# fryl (Protein furry homolog-like isoform X1), Danio rerio

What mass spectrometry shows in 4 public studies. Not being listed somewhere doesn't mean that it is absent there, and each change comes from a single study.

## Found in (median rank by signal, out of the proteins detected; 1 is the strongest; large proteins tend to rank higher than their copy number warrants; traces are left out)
  gastrointestinal tract	no. 1100 of 1700 (1 study)
  sperm	no. 2800 of 4700 (1 study)
  atrium	no. 3600 of 5300 (1 study)
  ventricle	no. 3500 of 5000 (1 study)
  embryo	no. 4600 of 7700 (1 study)